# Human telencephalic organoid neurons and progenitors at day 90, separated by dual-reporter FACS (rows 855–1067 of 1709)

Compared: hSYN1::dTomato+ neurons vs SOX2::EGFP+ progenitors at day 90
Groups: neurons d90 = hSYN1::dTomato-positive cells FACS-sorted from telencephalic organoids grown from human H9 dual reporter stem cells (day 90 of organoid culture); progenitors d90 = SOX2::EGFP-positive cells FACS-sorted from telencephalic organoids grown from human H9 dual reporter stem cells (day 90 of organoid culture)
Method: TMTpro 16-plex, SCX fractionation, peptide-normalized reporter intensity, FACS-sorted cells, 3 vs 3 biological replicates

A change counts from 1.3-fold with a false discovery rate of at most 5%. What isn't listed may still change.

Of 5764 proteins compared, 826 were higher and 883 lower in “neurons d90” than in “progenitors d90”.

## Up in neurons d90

| Gene | Protein | Fold | Same direction in | q |
| --- | --- | --- | --- | --- |
| ATP5F1C | ATP synthase F(1) complex subunit gamma, mitochondrial | 1.5-fold | 3/3 | 0.01 |
| SUCLA2 | Succinate--CoA ligase [ADP-forming] subunit beta, mitochondrial | 1.5-fold | 3/3 | 0.006 |
| GDI1 | Rab GDP dissociation inhibitor alpha | 1.5-fold | 3/3 | 0.003 |
| SMAP2 | Stromal membrane-associated protein 2 | 1.5-fold | 3/3 | 0.004 |
| CELF2 | CUGBP Elav-like family member 2 | 1.5-fold | 3/3 | 0.005 |
| ACAT1 | Acetyl-CoA acetyltransferase, mitochondrial | 1.5-fold | 3/3 | 0.005 |
| YWHAZ | 14-3-3 protein zeta/delta | 1.5-fold | 3/3 | 0.005 |
| SYNJ1 | Synaptojanin-1 | 1.5-fold | 3/3 | 0.005 |
| ARHGAP39 | Rho GTPase-activating protein 39 | 1.5-fold | 3/3 | 0.02 |
| DPYSL3 | Dihydropyrimidinase-related protein 3 | 1.5-fold | 3/3 | 0.003 |
| ZC2HC1A | Zinc finger C2HC domain-containing protein 1A | 1.5-fold | 3/3 | 0.01 |
| TOMM5 | Mitochondrial import receptor subunit TOM5 homolog | 1.5-fold | 3/3 | 0.005 |
| PIP4K2B | Phosphatidylinositol 5-phosphate 4-kinase type-2 beta | 1.5-fold | 3/3 | 0.004 |
| AFG3L2 | Mitochondrial inner membrane m-AAA protease component AFG3L2 | 1.5-fold | 3/3 | 0.007 |
| CRIP2 | Cysteine-rich protein 2 | 1.5-fold | 3/3 | 0.004 |
| AKAP9 | A-kinase anchor protein 9 | 1.5-fold | 3/3 | 0.009 |
| GDPD1 | Lysophospholipase D GDPD1 | 1.5-fold | 3/3 | 0.005 |
| FOXG1 | Forkhead box protein G1 | 1.5-fold | 3/3 | 0.003 |
| NEO1 | Neogenin | 1.5-fold | 3/3 | 0.02 |
| PTBP2 | Polypyrimidine tract-binding protein 2 | 1.5-fold | 3/3 | 0.004 |
| NDRG1 | Protein NDRG1 | 1.5-fold | 3/3 | 0.007 |
| APOO | MICOS complex subunit MIC26 | 1.5-fold | 3/3 | 0.01 |
| PCMT1 | Protein-L-isoaspartate(D-aspartate) O-methyltransferase | 1.5-fold | 3/3 | 0.005 |
| ATP5ME | ATP synthase F(0) complex subunit e, mitochondrial | 1.5-fold | 3/3 | 0.01 |
| NDUFS8 | NADH dehydrogenase [ubiquinone] iron-sulfur protein 8, mitochondrial | 1.5-fold | 3/3 | 0.02 |
| NDRG4 | Protein NDRG4 | 1.5-fold | 3/3 | 0.006 |
| SS18L1 | Calcium-responsive transactivator | 1.5-fold | 3/3 | 0.003 |
| RELCH | RAB11-binding protein RELCH | 1.5-fold | 3/3 | 0.009 |
| PRMT2 | Protein arginine N-methyltransferase 2 | 1.5-fold | 3/3 | 0.01 |
| SCAPER | S phase cyclin A-associated protein in the endoplasmic reticulum | 1.5-fold | 3/3 | 0.007 |
| SNIP1 | Smad nuclear-interacting protein 1 | 1.5-fold | 3/3 | 0.02 |
| PTMS | Parathymosin | 1.5-fold | 3/3 | 0.009 |
| CYRIB | CYFIP-related Rac1 interactor B | 1.5-fold | 3/3 | 0.005 |
| OXCT1 | Succinyl-CoA:3-ketoacid coenzyme A transferase 1, mitochondrial | 1.5-fold | 3/3 | 0.02 |
| GGT7 | Glutathione hydrolase 7 | 1.5-fold | 3/3 | 0.01 |
| DLD | Dihydrolipoyl dehydrogenase, mitochondrial | 1.5-fold | 3/3 | 0.003 |
| LGALSL | Galectin-related protein | 1.5-fold | 3/3 | 0.008 |
| SYNRG | Synergin gamma | 1.5-fold | 3/3 | 0.009 |
| LYRM7 | Complex III assembly factor LYRM7 | 1.5-fold | 3/3 | 0.004 |
| PEX11B | Peroxisomal membrane protein 11B | 1.5-fold | 3/3 | 0.03 |
| NDUFB11 | NADH dehydrogenase [ubiquinone] 1 beta subcomplex subunit 11, mitochondrial | 1.5-fold | 3/3 | 0.007 |
| ARL6IP5 | PRA1 family protein 3 | 1.5-fold | 3/3 | 0.01 |
| OGDH | 2-oxoglutarate dehydrogenase complex component E1 | 1.5-fold | 3/3 | 0.007 |
| KHDRBS2 | KH domain-containing, RNA-binding, signal transduction-associated protein 2 | 1.5-fold | 3/3 | 0.02 |
| RTCA | RNA 3'-terminal phosphate cyclase | 1.5-fold | 3/3 | 0.006 |
| GDE1 | Glycerophosphodiester phosphodiesterase 1 | 1.5-fold | 3/3 | 0.008 |
| FAM3C | Protein FAM3C | 1.5-fold | 3/3 | 0.005 |
| CAMSAP2 | Calmodulin-regulated spectrin-associated protein 2 | 1.5-fold | 3/3 | 0.01 |
| TMED8 | Protein TMED8 | 1.5-fold | 3/3 | 0.005 |
| NME3 | Nucleoside diphosphate kinase 3 | 1.5-fold | 3/3 | 0.008 |
| TMEM11 | Transmembrane protein 11, mitochondrial | 1.5-fold | 3/3 | 0.005 |
| VDAC1 | Non-selective voltage-gated ion channel VDAC1 | 1.5-fold | 3/3 | 0.007 |
| ATP5MG | ATP synthase F(0) complex subunit g, mitochondrial | 1.5-fold | 3/3 | 0.01 |
| COA3 | Cytochrome c oxidase assembly factor 3 homolog, mitochondrial | 1.5-fold | 3/3 | 0.01 |
| LACTB | Serine beta-lactamase-like protein LACTB, mitochondrial | 1.5-fold | 3/3 | 0.009 |
| NDUFB6 | NADH dehydrogenase [ubiquinone] 1 beta subcomplex subunit 6 | 1.5-fold | 3/3 | 0.005 |
| TRA2A | Transformer-2 protein homolog alpha | 1.5-fold | 3/3 | 0.02 |
| RIOX1 | Ribosomal oxygenase 1 | 1.5-fold | 3/3 | 0.009 |
| SGTB | Small glutamine-rich tetratricopeptide repeat-containing protein beta | 1.5-fold | 3/3 | 0.006 |
| ATP5F1A | ATP synthase F(1) complex subunit alpha, mitochondrial | 1.5-fold | 3/3 | 0.007 |
| NAA30 | N-alpha-acetyltransferase 30 | 1.5-fold | 3/3 | 0.01 |
| SRGAP2 | SLIT-ROBO Rho GTPase-activating protein 2 | 1.5-fold | 3/3 | 0.02 |
| SLC25A46 | Mitochondrial outer membrane protein SLC25A46 | 1.5-fold | 3/3 | 0.01 |
| NDUFV1 | NADH dehydrogenase [ubiquinone] flavoprotein 1, mitochondrial | 1.5-fold | 3/3 | 0.02 |
| PLCL2 | Inactive phospholipase C-like protein 2 | 1.5-fold | 3/3 | 0.01 |
| FN3K | Fructosamine-3-kinase | 1.5-fold | 3/3 | 0.009 |
| CMAS | N-acylneuraminate cytidylyltransferase | 1.5-fold | 3/3 | 0.01 |
| CCDC51 | Mitochondrial potassium channel | 1.5-fold | 3/3 | 0.02 |
| FBXL19 | F-box/LRR-repeat protein 19 | 1.5-fold | 3/3 | 0.02 |
| PREP | Prolyl endopeptidase | 1.5-fold | 3/3 | 0.005 |
| EHBP1 | EH domain-binding protein 1 | 1.5-fold | 3/3 | 0.009 |
| OPTN | Optineurin | 1.5-fold | 3/3 | 0.004 |
| ATL2 | Atlastin-2 | 1.4-fold | 3/3 | 0.01 |
| WDR13 | WD repeat-containing protein 13 | 1.4-fold | 3/3 | 0.01 |
| THY1 | Thy-1 membrane glycoprotein | 1.4-fold | 3/3 | 0.03 |
| KLC1 | Kinesin light chain 1 | 1.4-fold | 3/3 | 0.006 |
| RAP1GAP | Rap1 GTPase-activating protein 1 | 1.4-fold | 3/3 | 0.05 |
| KBTBD2 | Kelch repeat and BTB domain-containing protein 2 | 1.4-fold | 3/3 | 0.02 |
| MLYCD | Malonyl-CoA decarboxylase, mitochondrial | 1.4-fold | 3/3 | 0.01 |
| NFU1 | NFU1 iron-sulfur cluster scaffold homolog, mitochondrial | 1.4-fold | 3/3 | 0.008 |
| TUFM | Elongation factor Tu, mitochondrial | 1.4-fold | 3/3 | 0.004 |
| LAMTOR1 | Ragulator complex protein LAMTOR1 | 1.4-fold | 3/3 | 0.01 |
| ZNF512 | Zinc finger protein 512 | 1.4-fold | 3/3 | 0.004 |
| ATP6V1E1 | V-type proton ATPase subunit E 1 | 1.4-fold | 3/3 | 0.007 |
| ATP5F1B | ATP synthase F(1) complex subunit beta, mitochondrial | 1.4-fold | 3/3 | 0.005 |
| TTC5 | Tetratricopeptide repeat protein 5 | 1.4-fold | 3/3 | 0.008 |
| ACO2 | Aconitate hydratase, mitochondrial | 1.4-fold | 3/3 | 0.005 |
| RHOT1 | Mitochondrial Rho GTPase 1 | 1.4-fold | 3/3 | 0.01 |
| ATP6V1A | V-type proton ATPase catalytic subunit A | 1.4-fold | 3/3 | 0.003 |
| ENPP4 | Bis(5'-adenosyl)-triphosphatase ENPP4 | 1.4-fold | 3/3 | 0.01 |
| ZFYVE9 | Zinc finger FYVE domain-containing protein 9 | 1.4-fold | 3/3 | 0.04 |
| MTX1 | Metaxin-1 | 1.4-fold | 3/3 | 0.005 |
| ATP6V1D | V-type proton ATPase subunit D | 1.4-fold | 3/3 | 0.005 |
| EPB41L3 | Band 4.1-like protein 3 | 1.4-fold | 3/3 | 0.005 |
| FARSB | Phenylalanine--tRNA ligase beta subunit | 1.4-fold | 3/3 | 0.006 |
| TARBP2 | RISC-loading complex subunit TARBP2 | 1.4-fold | 3/3 | 0.02 |
| DERL1 | Derlin-1 | 1.4-fold | 3/3 | 0.04 |
| ARFIP2 | Arfaptin-2 | 1.4-fold | 3/3 | 0.007 |
| TRIAP1 | TP53-regulated inhibitor of apoptosis 1 | 1.4-fold | 3/3 | 0.004 |
| ABHD16A | Phosphatidylserine lipase ABHD16A | 1.4-fold | 3/3 | 0.005 |
| UQCRC1 | Cytochrome b-c1 complex subunit 1, mitochondrial | 1.4-fold | 3/3 | 0.008 |
| PPP1R18 | Phostensin | 1.4-fold | 3/3 | 0.01 |
| SDF2 | Stromal cell-derived factor 2 | 1.4-fold | 3/3 | 0.01 |
| RBMXL1 | RNA binding motif protein, X-linked-like-1 | 1.4-fold | 3/3 | 0.01 |
| UVSSA | UV-stimulated scaffold protein A | 1.4-fold | 3/3 | 0.03 |
| EXOG | Nuclease EXOG, mitochondrial | 1.4-fold | 3/3 | 0.02 |

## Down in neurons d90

| Gene name | Name | Fold | Same direction in | q |
| --- | --- | --- | --- | --- |
| ARHGEF1 | Rho guanine nucleotide exchange factor 1 | 1.6-fold | 3/3 | 0.004 |
| ALDH7A1 | Alpha-aminoadipic semialdehyde dehydrogenase | 1.6-fold | 3/3 | 0.004 |
| EPB41 | Protein 4.1 | 1.6-fold | 3/3 | 0.01 |
| HSDL2 | Hydroxysteroid dehydrogenase-like protein 2 | 1.6-fold | 3/3 | 0.004 |
| ERLIN2 | Erlin-2 | 1.6-fold | 3/3 | 0.002 |
| NEK9 | Serine/threonine-protein kinase Nek9 | 1.6-fold | 3/3 | 0.009 |
| ZNF219 | Zinc finger protein 219 | 1.6-fold | 3/3 | 0.005 |
| PLEKHA7 | Pleckstrin homology domain-containing family A member 7 | 1.6-fold | 3/3 | 0.04 |
| H1-2 | Histone H1.2 | 1.6-fold | 3/3 | 0.002 |
| GPCPD1 | Glycerophosphocholine phosphodiesterase GPCPD1 | 1.6-fold | 3/3 | 0.005 |
| YTHDC2 | 3'-5' RNA helicase YTHDC2 | 1.6-fold | 3/3 | 0.03 |
| MAGT1 | Dolichyl-diphosphooligosaccharide--protein glycosyltransferase subunit MAGT1 | 1.6-fold | 3/3 | 0.02 |
| PHLPP1 | PH domain leucine-rich repeat-containing protein phosphatase 1 | 1.6-fold | 3/3 | 0.02 |
| MSI2 | RNA-binding protein Musashi homolog 2 | 1.6-fold | 3/3 | 0.002 |
| SERF2 | Small EDRK-rich factor 2 | 1.6-fold | 3/3 | 0.002 |
| OTULIN | Ubiquitin thioesterase otulin | 1.6-fold | 3/3 | 0.007 |
| CIT | Citron Rho-interacting kinase | 1.6-fold | 3/3 | 0.008 |
| ACSS1 | Acetyl-coenzyme A synthetase 2-like, mitochondrial | 1.6-fold | 3/3 | 0.003 |
| NFATC2IP | NFATC2-interacting protein | 1.6-fold | 3/3 | 0.006 |
| PCM1 | Pericentriolar material 1 protein | 1.6-fold | 3/3 | 0.004 |
| MIS12 | Protein MIS12 homolog | 1.6-fold | 3/3 | 0.005 |
| SLC12A2 | Solute carrier family 12 member 2 | 1.6-fold | 3/3 | 0.02 |
| COA4 | Cytochrome c oxidase assembly factor 4 homolog, mitochondrial | 1.6-fold | 3/3 | 0.005 |
| CENPC | Centromere protein C | 1.6-fold | 3/3 | 0.007 |
| MCMBP | Mini-chromosome maintenance complex-binding protein | 1.6-fold | 3/3 | 0.004 |
| RBPJ | Recombining binding protein suppressor of hairless | 1.6-fold | 3/3 | 0.009 |
| FGF2 | Fibroblast growth factor 2 | 1.6-fold | 3/3 | 0.01 |
| MTHFD1 | C-1-tetrahydrofolate synthase, cytoplasmic | 1.6-fold | 3/3 | 0.002 |
| HMGN3 | High mobility group nucleosome-binding domain-containing protein 3 | 1.6-fold | 3/3 | 0.004 |
| MOXD1 | DBH-like monooxygenase protein 1 | 1.6-fold | 3/3 | 0.008 |
| SCARB1 | Scavenger receptor class B member 1 | 1.6-fold | 3/3 | 0.007 |
| MPDZ | Multiple PDZ domain protein | 1.6-fold | 3/3 | 0.007 |
| VEZF1 | Vascular endothelial zinc finger 1 | 1.6-fold | 3/3 | 0.007 |
| FERMT2 | Fermitin family homolog 2 | 1.6-fold | 3/3 | 0.004 |
| C3orf38 | Uncharacterized protein C3orf38 | 1.6-fold | 3/3 | 0.009 |
| IKBKB | Inhibitor of nuclear factor kappa-B kinase subunit beta | 1.6-fold | 3/3 | 0.01 |
| CNP | 2',3'-cyclic-nucleotide 3'-phosphodiesterase | 1.6-fold | 3/3 | 0.003 |
| CTNNBIP1 | Beta-catenin-interacting protein 1 | 1.6-fold | 3/3 | 0.005 |
| IKBIP | Inhibitor of nuclear factor kappa-B kinase-interacting protein | 1.6-fold | 3/3 | 0.004 |
| PFKP | ATP-dependent 6-phosphofructokinase, platelet type | 1.6-fold | 3/3 | 0.01 |
| HNMT | Histamine N-methyltransferase | 1.6-fold | 3/3 | 0.008 |
| RLIG1 | RNA ligase 1 | 1.6-fold | 3/3 | 0.01 |
| AP3B1 | AP-3 complex subunit beta-1 | 1.6-fold | 3/3 | 0.005 |
| PDCD4 | Programmed cell death protein 4 | 1.6-fold | 3/3 | 0.005 |
| NSD2 | Histone-lysine N-methyltransferase NSD2 | 1.6-fold | 3/3 | 0.002 |
| FNDC3A | Fibronectin type-III domain-containing protein 3A | 1.6-fold | 3/3 | 0.004 |
| BROX | BRO1 domain-containing protein BROX | 1.6-fold | 3/3 | 0.002 |
| TBL1X | F-box-like/WD repeat-containing protein TBL1X | 1.6-fold | 3/3 | 0.005 |
| ACTN4 | Alpha-actinin-4 | 1.6-fold | 3/3 | 0.009 |
| SPR | Sepiapterin reductase | 1.6-fold | 3/3 | 0.008 |
| PDLIM7 | PDZ and LIM domain protein 7 | 1.6-fold | 3/3 | 0.01 |
| MYL6 | Myosin light polypeptide 6 | 1.6-fold | 3/3 | 0.003 |
| BEND3 | BEN domain-containing protein 3 | 1.6-fold | 3/3 | 0.007 |
| BAZ2B | Bromodomain adjacent to zinc finger domain protein 2B | 1.6-fold | 3/3 | 0.009 |
| PAICS | Bifunctional phosphoribosylaminoimidazole carboxylase/phosphoribosylaminoimidazole succinocarboxamide synthetase | 1.6-fold | 3/3 | 0.002 |
| TBC1D5 | TBC1 domain family member 5 | 1.6-fold | 3/3 | 0.005 |
| SCRIB | Protein scribble homolog | 1.6-fold | 3/3 | 0.007 |
| APAF1 | Apoptotic protease-activating factor 1 | 1.6-fold | 3/3 | 0.005 |
| CA14 | Carbonic anhydrase 14 | 1.6-fold | 3/3 | 0.02 |
| ZC3HAV1 | Zinc finger CCCH-type antiviral protein 1 | 1.6-fold | 3/3 | 0.007 |
| TPMT | Thiopurine S-methyltransferase | 1.6-fold | 3/3 | 0.009 |
| SFXN5 | Sideroflexin-5 | 1.6-fold | 3/3 | 0.005 |
| GLUL | Glutamine synthetase | 1.6-fold | 3/3 | 0.003 |
| ILK | Scaffold protein ILK | 1.6-fold | 3/3 | 0.007 |
| RCC2 | Protein RCC2 | 1.6-fold | 3/3 | 0.01 |
| EFS | Embryonal Fyn-associated substrate | 1.6-fold | 3/3 | 0.004 |
| ZNF516 | Zinc finger protein 516 | 1.6-fold | 3/3 | 0.006 |
| ARHGEF6 | Rho guanine nucleotide exchange factor 6 | 1.6-fold | 3/3 | 0.01 |
| RIDA | 2-iminobutanoate/2-iminopropanoate deaminase | 1.6-fold | 3/3 | 0.002 |
| MTR | Methionine synthase | 1.6-fold | 3/3 | 0.005 |
| PEX19 | Peroxisomal biogenesis factor 19 | 1.6-fold | 3/3 | 0.003 |
| TST | Thiosulfate sulfurtransferase | 1.6-fold | 3/3 | 0.004 |
| MFGE8 | Lactadherin | 1.6-fold | 3/3 | 0.01 |
| ABAT | 4-aminobutyrate aminotransferase, mitochondrial | 1.6-fold | 3/3 | 0.003 |
| USP28 | Ubiquitin carboxyl-terminal hydrolase 28 | 1.6-fold | 3/3 | 0.02 |
| ESYT1 | Extended synaptotagmin-1 | 1.6-fold | 3/3 | 0.005 |
| GPT2 | Alanine aminotransferase 2 | 1.6-fold | 3/3 | 0.009 |
| NUDT5 | ADP-sugar pyrophosphatase | 1.5-fold | 3/3 | 0.003 |
| PDIA5 | Protein disulfide-isomerase A5 | 1.5-fold | 3/3 | 0.02 |
| GNAI2 | Guanine nucleotide-binding protein G(i) subunit alpha-2 | 1.5-fold | 3/3 | 0.004 |
| ATP1B2 | Sodium/potassium-transporting ATPase subunit beta-2 | 1.5-fold | 3/3 | 0.007 |
| ADK | Adenosine kinase | 1.5-fold | 3/3 | 0.003 |
| CFAP298 | Cilia- and flagella-associated protein 298 | 1.5-fold | 3/3 | 0.007 |
| ABCD3 | ATP-binding cassette sub-family D member 3 | 1.5-fold | 3/3 | 0.005 |
| CNN3 | Calponin-3 | 1.5-fold | 3/3 | 0.007 |
| DNMT1 | DNA (cytosine-5)-methyltransferase 1 | 1.5-fold | 3/3 | 0.004 |
| DOCK11 | Dedicator of cytokinesis protein 11 | 1.5-fold | 3/3 | 0.009 |
| NUDCD2 | NudC domain-containing protein 2 | 1.5-fold | 3/3 | 0.01 |
| TOPBP1 | DNA topoisomerase 2-binding protein 1 | 1.5-fold | 3/3 | 0.02 |
| CAD | Multifunctional protein CAD | 1.5-fold | 3/3 | 0.004 |
| SZRD1 | SUZ RNA-binding domain-containing | 1.5-fold | 3/3 | 0.008 |
| GNG12 | Guanine nucleotide-binding protein G(I)/G(S)/G(O) subunit gamma-12 | 1.5-fold | 3/3 | 0.01 |
| CMC2 | COX assembly mitochondrial protein 2 homolog | 1.5-fold | 3/3 | 0.005 |
| SS18 | Protein SSXT | 1.5-fold | 3/3 | 0.007 |
| FLNC | Filamin-C | 1.5-fold | 3/3 | 0.02 |
| LRRFIP1 | Leucine-rich repeat flightless-interacting protein 1 | 1.5-fold | 3/3 | 0.006 |
| SEPTIN8 | Septin-8 | 1.5-fold | 3/3 | 0.003 |
| ANXA2 | Annexin A2 | 1.5-fold | 3/3 | 0.01 |
| CUL4A | Cullin-4A | 1.5-fold | 3/3 | 0.005 |
| PXMP2 | Peroxisomal membrane protein 2 | 1.5-fold | 3/3 | 0.009 |
| SMARCC1 | SWI/SNF complex subunit SMARCC1 | 1.5-fold | 3/3 | 0.003 |
| TBL1XR1 | F-box-like/WD repeat-containing protein TBL1XR1 | 1.5-fold | 3/3 | 0.005 |
| CEP131 | Centrosomal protein of 131 kDa | 1.5-fold | 3/3 | 0.02 |
| SMAD5 | Mothers against decapentaplegic homolog 5 | 1.5-fold | 3/3 | 0.01 |
| PGGT1B | Geranylgeranyl transferase type-1 subunit beta | 1.5-fold | 3/3 | 0.008 |
| DDAH1 | N(G),N(G)-dimethylarginine dimethylaminohydrolase 1 | 1.5-fold | 3/3 | 0.003 |
| LIMS1 | LIM and senescent cell antigen-like-containing domain protein 1 | 1.5-fold | 3/3 | 0.01 |